Title: LOC_Os03g62630 – Os03g0843400 protein in Oryza sativa

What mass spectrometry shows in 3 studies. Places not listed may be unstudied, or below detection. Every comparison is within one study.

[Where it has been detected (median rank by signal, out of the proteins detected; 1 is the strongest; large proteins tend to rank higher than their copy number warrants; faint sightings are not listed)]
leaf | #840 of 4500 (2 studies, 310 to 1400)
shoot | #1700 of 4300 (1 study)
shoot (Oryza sativa with Rhizoctonia solani) | #1700 of 4300 (1 study)
leaf (Oryza sativa with Magnaporthe oryzae) | #1400 of 2300 (1 study)